Title: Methanococcus maripaludis Glycine--tRNA ligase (glyS)

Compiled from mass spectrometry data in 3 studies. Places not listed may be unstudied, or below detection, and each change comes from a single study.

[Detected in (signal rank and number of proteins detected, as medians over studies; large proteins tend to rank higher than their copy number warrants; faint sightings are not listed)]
- cultured cells: no. 340 of 730 (3 studies, 300 to 360)
- cultured cells (Methanococcus maripaludis with Desulfovibrio vulgaris): no. 1200 of 3000 (1 study)

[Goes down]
- HR2 coculture sample 1000 vs ancestral coculture [syntrophic coculture of Methanococcus maripaludis and Desulfovibrio vulgaris]: 1.5× (n=5)